== Mus musculus Exoc4 – Exocyst complex component 4 (entries 1 to 157 of 314) ==

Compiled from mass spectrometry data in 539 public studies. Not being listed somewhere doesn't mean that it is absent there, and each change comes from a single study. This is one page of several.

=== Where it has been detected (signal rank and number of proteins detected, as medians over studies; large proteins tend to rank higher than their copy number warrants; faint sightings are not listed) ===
- glomeruli	no. 580 of 9700 (1 study)
- reticulocytes	no. 300 of 2500 (1 study)
- MIN6 cells	no. 650 of 8300 (1 study)
- muscle-tendon junction	no. 460 of 3400 (1 study)
- tendon	no. 520 of 3600 (1 study)
- cortical astrocytes	no. 820 of 6500 (1 study)
- muscle stem cells	no. 900 of 6900 (1 study)
- forebrain	no. 990 of 7600 (1 study)
- MH22a cells	no. 920 of 6300 (1 study)
- ML-1 cells	no. 1000 of 7000 (1 study)
- embryo head	no. 1000 of 7400 (1 study)
- thalamus	no. 1200 of 8800 (1 study)
- liver endothelial cells	no. 850 of 4100 (1 study)
- activated CD4+ T cells	no. 900 of 4600 (2 studies, 840 to 970)
- liver sinusoidal endothelial cells	no. 1100 of 6500 (1 study)
- gastrocnemius muscle	no. 790 of 3400 (3 studies, 340 to 3100)
- B16-F10 cells	no. 1200 of 7400 (1 study)
- cortical neurons (Mus musculus with West Nile virus)	no. 960 of 4800 (1 study)
- N9 microglia	no. 1100 of 6300 (1 study)
- B16 cells	no. 1100 of 5600 (1 study)
- peritoneal mast cells	no. 1000 of 4700 (1 study)
- podocytes	no. 1100 of 5500 (2 studies, 800 to 1400)
- tibialis anterior muscle	no. 660 of 1900 (1 study)
- NSC-34 cells	no. 1300 of 6300 (1 study)
- diaphragm	no. 1300 of 6100 (1 study)
- brainstem	no. 1200 of 5000 (2 studies, 650 to 1700)
- pericytes	no. 1200 of 5000 (1 study)
- forearm bone	no. 1400 of 6400 (1 study)
- skeletal muscle	no. 1000 of 3700 (8 studies, middle half 380 to 2600)
- corpus callosum	no. 1200 of 5100 (2 studies, 1100 to 1300)
- naive CD4+ T cells	no. 1100 of 4200 (2 studies, 760 to 1500)
- C2C12 cells	no. 1400 of 6100 (2 studies, 1200 to 1500)
- primary neurons	no. 1700 of 9200 (1 study)
- cortex	no. 1300 of 5400 (2 studies, 1100 to 1600)
- glomerular endothelial cells	no. 1200 of 4000 (1 study)
- Th2 cells	no. 1600 of 7200 (2 studies, 1500 to 1700)
- hippocampal neurons	no. 1700 of 7300 (2 studies, 1500 to 1800)
- prefrontal cortex	no. 1500 of 5600 (4 studies, 560 to 1900)
- hippocampus	no. 1300 of 4500 (37 studies, middle half 920 to 1700)
- femur	no. 1600 of 6200 (1 study)
- induced regulatory T cells	no. 1200 of 3800 (1 study)
- bEnd.3 cells	no. 1500 of 5300 (2 studies)
- pelvis	no. 1600 of 6100 (1 study)
- adipose tissue	no. 1600 of 6500 (1 study)
- brain	no. 1500 of 5100 (41 studies, middle half 990 to 1900)
- AML12 cells	no. 1600 of 5800 (2 studies, 1300 to 1900)
- lymph node T cells	no. 1800 of 7000 (1 study)
- hypothalamus	no. 1700 of 6200 (6 studies, 950 to 2400)
- LLC cells	no. 1600 of 5500 (1 study)
- alveolar macrophages	no. 1400 of 4000 (1 study)
- Th17 cells	no. 1700 of 6000 (1 study)
- macrophages	no. 1600 of 5500 (2 studies, 1600 to 1700)
- striatum	no. 1700 of 5700 (7 studies, 530 to 2500)
- lung fibroblasts	no. 1800 of 7100 (1 study)
- lung neutrophils	no. 1400 of 4000 (2 studies, 1300 to 1500)
- pancreatic islets	no. 1900 of 7200 (4 studies, 1500 to 3200)
- activated splenocytes	no. 1600 of 5000 (1 study)
- lung tumor	no. 1600 of 5000 (2 studies, 1300 to 1800)
- cortical neurons	no. 1600 of 5200 (8 studies, middle half 1100 to 2100)
- gonadal white adipocytes	no. 2000 of 7600 (1 study)
- calvaria	no. 1500 of 4600 (1 study)
- cortico-hippocampal neurons	no. 1400 of 3800 (1 study)
- colon (Mus musculus with Citrobacter rodentium)	no. 1600 of 4700 (1 study)
- bone marrow-derived macrophages	no. 1800 of 6100 (9 studies, middle half 1200 to 2100)
- hepatoma cells	no. 2100 of 8600 (1 study)
- epididymal white adipose tissue	no. 1700 of 5500 (4 studies, 780 to 2600)
- cerebral cortex	no. 1600 of 4800 (14 studies, middle half 1400 to 2000)
- iKras PDAC cells	no. 1700 of 5100 (1 study)
- preosteoclasts	no. 1800 of 5600 (1 study)
- skin fibroblasts	no. 1700 of 5400 (1 study)
- IMG microglial cells	no. 2100 of 7700 (2 studies, 1500 to 2700)
- activated B cells	no. 2100 of 7800 (2 studies, 2000 to 2300)
- testis	no. 1900 of 5900 (7 studies, 880 to 2800)
- sciatic nerve	no. 2000 of 6700 (4 studies, 1600 to 2100)
- nucleus pulposus	no. 1600 of 4300 (1 study)
- brain endothelial cells	no. 1600 of 4300 (5 studies, 970 to 2200)
- AML cells	no. 1800 of 5600 (1 study)
- nucleus accumbens	no. 1800 of 5400 (1 study)
- tenocytes	no. 1900 of 6200 (1 study)
- neural stem cells	no. 1900 of 6200 (2 studies, 1600 to 2300)
- spleen	no. 2100 of 7000 (10 studies, middle half 1900 to 2600)
- blood progenitor cells	no. 2300 of 8300 (1 study)
- skin	no. 1800 of 5100 (2 studies, 210 to 3400)
- pluripotent stem cells	no. 2100 of 7000 (1 study)
- mixed forebrain culture	no. 1500 of 3300 (1 study)
- cultured hippocampal neurons	no. 1700 of 4400 (1 study)
- bone marrow neutrophils	no. 1600 of 3800 (2 studies, 1500 to 1700)
- E0771 cells	no. 2000 of 6000 (1 study)
- frontal cortex	no. 1900 of 5400 (2 studies, 1400 to 2400)
- ovary	no. 2200 of 6900 (2 studies, 1800 to 2500)
- gastric epithelial cells	no. 1700 of 4400 (1 study)
- spinal cord stem cell cultures	no. 1800 of 4900 (1 study)
- mesangial cells	no. 1500 of 3500 (1 study)
- bone marrow inflammatory monocytes	no. 2100 of 6700 (1 study)
- MutuDC cells	no. 2100 of 6400 (1 study)
- NIH-3T3 cells	no. 1900 of 5300 (6 studies, 1400 to 2200)
- olfactory bulb	no. 1600 of 3600 (3 studies, 1500 to 1800)
- fibroblasts	no. 2100 of 6400 (2 studies, 1500 to 2600)
- subcutaneous adipose tissue	no. 2500 of 8700 (1 study)
- Hoxb8-derived macrophages	no. 1900 of 5100 (2 studies, 1600 to 2200)
- cultured microglia	no. 2200 of 7000 (1 study)
- forebrain excitatory neurons	no. 1800 of 4700 (1 study)
- colon epithelial cells	no. 2000 of 5800 (4 studies, 1300 to 2600)
- kidney glomerulus	no. 2500 of 8800 (1 study)
- dorsal root ganglion	no. 2400 of 7900 (3 studies, 870 to 2600)
- visceral adipose tissue	no. 2500 of 8700 (1 study)
- CD4+ T cells	no. 2300 of 7100 (7 studies, 1100 to 3900)
- kidney	no. 2100 of 5800 (20 studies, middle half 1600 to 2700)
- leukemia stem cells	no. 2100 of 6100 (2 studies, 1900 to 2400)
- colon epithelium (Mus musculus with Citrobacter rodentium)	no. 2200 of 6300 (1 study)
- CLU177 cells	no. 1700 of 4100 (1 study)
- thoracic aorta	no. 2400 of 7900 (1 study)
- mini-oocytes	no. 2100 of 6000 (1 study)
- KPK cells	no. 1700 of 3700 (1 study)
- peritoneal macrophages	no. 2300 of 6800 (1 study)
- glomerulus	no. 2000 of 5100 (4 studies, 1100 to 2900)
- spinal cord macrophages	no. 2600 of 8400 (1 study)
- full-grown oocytes	no. 1800 of 4200 (1 study)
- LM3 cells	no. 2100 of 5800 (1 study)
- bone marrow-derived dendritic cells	no. 1400 of 2600 (1 study)
- lung	no. 2300 of 6300 (15 studies, middle half 1700 to 2700)
- midbrain	no. 2000 of 5100 (1 study)
- cytotoxic T cells	no. 2300 of 6600 (5 studies, 2100 to 2400)
- B cells	no. 2400 of 6800 (2 studies, 1700 to 3000)
- paw skin	no. 2400 of 6900 (2 studies)
- Hepa 1-6 cells	no. 2600 of 7800 (1 study)
- mammary tumor cells	no. 1500 of 2700 (1 study)
- natural killer cells	no. 2000 of 4600 (2 studies, 1800 to 2100)
- cerebellum	no. 2200 of 5500 (9 studies, middle half 1600 to 2700)
- peritoneal exudate cells	no. 2000 of 4700 (1 study)
- MEF cells	no. 2100 of 5100 (1 study)
- KP-1 cells	no. 1800 of 3600 (1 study)
- γδT17 cells	no. 2300 of 6100 (1 study)
- heart left ventricle	no. 2100 of 5000 (3 studies, 1800 to 2900)
- spinal cord neural stem cells	no. 2200 of 5400 (1 study)
- embryonic stem cells	no. 2100 of 5000 (25 studies, middle half 1800 to 2700)
- stomach	no. 2600 of 7700 (3 studies, 1500 to 3600)
- distal colon	no. 2300 of 6000 (1 study)
- splenic red pulp macrophages	no. 2400 of 6400 (1 study)
- bone marrow-derived dendritic cells (Mus musculus with Murine coronavirus)	no. 1500 of 2600 (1 study)
- embryonic fibroblasts	no. 2300 of 5900 (22 studies, middle half 1700 to 2600)
- bone marrow	no. 2700 of 7600 (2 studies, 2400 to 2900)
- aorta	no. 2000 of 4400 (3 studies, 1400 to 3300)
- Y1 cells	no. 1800 of 3400 (1 study)
- CD8+ T cells	no. 2600 of 6800 (10 studies, middle half 2100 to 3100)
- heart	no. 2200 of 4800 (13 studies, middle half 1900 to 3000)
- reprogrammed hepatocytes	no. 1900 of 3800 (1 study)
- proximal colon	no. 2400 of 5900 (1 study)
- BV-2 cells	no. 2500 of 6200 (3 studies, 920 to 3000)
- lens fiber cells	no. 1500 of 2300 (1 study)
- posterior presomitic mesoderm	no. 2800 of 7400 (1 study)
- granulosa cells	no. 1800 of 3200 (1 study)
- Ba/F3 cells	no. 2300 of 5300 (2 studies, 2200 to 2500)
- mast cells	no. 2600 of 6600 (1 study)
- ventral tegmental area	no. 1800 of 3200 (1 study)
- anterior presomitic mesoderm	no. 2800 of 7500 (1 study)
- circle of Willis	no. 2000 of 4000 (1 study)